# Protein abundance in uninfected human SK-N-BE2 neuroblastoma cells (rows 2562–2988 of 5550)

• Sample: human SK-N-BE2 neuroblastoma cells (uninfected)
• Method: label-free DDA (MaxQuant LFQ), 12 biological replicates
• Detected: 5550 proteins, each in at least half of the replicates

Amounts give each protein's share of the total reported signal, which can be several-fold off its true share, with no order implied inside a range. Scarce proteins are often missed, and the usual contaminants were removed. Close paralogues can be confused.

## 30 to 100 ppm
AAK1; ABCB7; ABCC1; ABCD3; ABHD12; ABRAXAS2; ABT1; ACADSB; ACOX1; ACTR10; ADAM10; ADO; ADPRS; AFF4; AFG2A; AGAP3; AKR7A2; ALDH5A1; ALKBH5; ANAPC1; ANKFY1; AP2A1; APLP2; APOOL.
ARFGAP2; ARFIP1; ARGLU1; ARHGEF10; ARID4B; ARIH1; ARL2; ARPC5; ASF1A; ASPM; ATCAY; ATOX1; ATP6V0D1; ATP6V1F; ATP6V1G1; B2M; B3GAT3; BABAM2; BAG2; BCS1L; BIN1; BLM; BNIP1; BRD1.
BRD7; BUB1B; C11orf98; C2CD5; C8orf82; CAB39; CAPN1; CBFB; CBR3; CCDC12; CCDC137; CCDC25; CCDC59; CCDC6; CCNK; CCS; CD276; CD2BP2; CD47; CDK9; CHD2; CHD8; CHID1; CHMP5.
CHMP7; CHN1; CIZ1; CKS1B; CLASP2; CLNS1A; CLVS2; CNOT9; CNTNAP1; COA3; COA4; COIL; COMMD8; COPG2; CORO1A; CPLX3; CROCC; CSNK1D; CSTF2T; CTSA; CWC22; CXXC1; CYB5A; DBT.
DCUN1D5; DCX; DDRGK1; DDX51; DENND4C; DHX33; DIAPH2; DIS3L2; DMAP1; DNAAF5; DNAJC19; DNAJC6; DNPH1; DPAGT1; DPM3; DPT; DR1; DRAP1; DRG2; DUS3L; DYNLT1; EBP; EEF2K; EGLN1.
EIF1AD; EIPR1; EMC2; EMSY; EP300; ERCC3; ERGIC1; ERLIN1; ESYT2; EXOC5; EXOC7; FAHD1; FAM114A2; FASTKD2; FASTKD5; FBXO22; FKBP15; FLII; FMN1; FOXK2; GAK; GAMT; GATB; GCLC.
GCLM; GDAP1L1; GFM2; GINS2; GINS3; GMFB; GNAQ; GOLGA5; GRIPAP1; GRN; GTF2F2; GTPBP10; GUK1; GYG1; HAX1; HECTD1; HEXB; HOOK3; HSBP1; HSDL1; HTATIP2; HTATSF1; HTT; IAH1.
ICA1; IFI16; IGF1R; IGFBP2; INTS11; INTS2; INTS6; IRGQ; ISL1; ITPR1; KDM4B; KLC4; L2HGDH; LACTB2; LAMP2; LAMTOR3; LARP4; LARP4B; LEMD3; LIMS1; LLGL1; LPCAT1; LPGAT1; LPIN1.
LRPAP1; LSM7; MAP2K1; MAP2K6; MAP7D1; MAPK8/MAPK10; MAPRE3; MARK3; MBNL1; MCM3AP; ME1; MED14; MED24; METTL1; MFAP2; MFN1; MGMT; MLLT1; MPZL1; MRM1; MRPL2; MRPL20; MRPL23; MRPL32.
MRPL53; MRPL57; MRPS11; MRPS17; MRPS24; MSH3; MTNAP1; MTPAP; MVK; MYCBP2; MYO9B; NAGK; NCAPG2; NCBP2; NCBP3; NCS1; NCSTN; NDRG1; NDRG3; NDUFA4; NDUFAF4; NEK9; NFIX; NFU1.
NHERF1; NME3; NT5C2; NT5DC1; NTHL1; NUCB2; NUDCD2; NUFIP2; NUP58; OGA; OGFOD1; OGFR; ORC2; ORC4; OSBPL3; OXSR1; P3H1; PACSIN3; PAXBP1; PBDC1; PBX3; PCF11; PDP1; PDXDC1.
PEA15; PFDN4; PGP; PHAX; PHF21A; PIGT; PIK3C2A; PIP4K2B; PITPNA; PLCB4; PLD3; PNO1; POGLUT1; POLA2; POLD2; POLE; POLR1E; PPFIA1; PPIG; PPIL3; PPM1E; PPOX; PPP1R12A; PPP1R14B.
PPP1R2/PPP1R2B; PPP3R1; PPP4C; PPWD1; PRAF2; PRIM2; PRKAR2A; PRPSAP1; PRRC2B; PRSS12; PSMD10; PSME3IP1; PTDSS1; PUM2; PXDN; QSOX2; RAB39A; RAB3A; RANBP9; RBM33; RBX1; RCOR2; RIC8A; RIDA.
ROR2; RPAP3; RPP30; RPRD1A; RPUSD2; RSRC2; S100A11; SAAL1; SAMHD1; SAP130; SAP30; SARS2; SCAF11; SCD; SCG3; SCML2; SCO1; SEC62; SERPINE2; SLC25A12; SLC38A2; SLC7A5; SMYD3; SNAP91.
SNX12; SPAG7; SPC24; SPC25; SPCS1; SPCS3; SPRYD4; SQLE; SRP19; STIM1; STRN; STRN3; STT3B; STUB1; STX7; SUGP1; SURF6; SV2A; SYAP1; SYN1; SYN2; TBC1D15; TBC1D5; TCAF1.
TCF20; TCF3; TEAD1; THOC7; TIMELESS; TIMM8A; TIMM8B; TIMMDC1; TKFC; TM9SF4; TMA16; TMED4; TMEM109; TMEM126A; TMOD2; TMSB15A/TMSB15B; TMX3; TOPBP1; TP53I11; TPP1; TRMT2A; TRMT61A; TUBB4A; TUBGCP2.
TXLNG; TXN2; TXNDC9; UBA5; UBE2S; UBE2Z; UBE3C; UBE4B; UCK2; USP28; USP3; USP48; VAC14; VPS11; VPS13C; VPS33B; VPS45; VPS51; WAC; WASF1; WASHC2A/WASHC2C; WASL; WDR11; WDR26.
WDR44; WDR70; WDR76; WNK1; WRN; XRN1; YARS2; YJU2; YTHDF1; YTHDF3; ZBTB10; ZC3HC1; ZFHX4; ZFPL1; ZMYM3; ZNF451; ZNF598; ZNF830; ZNRD2.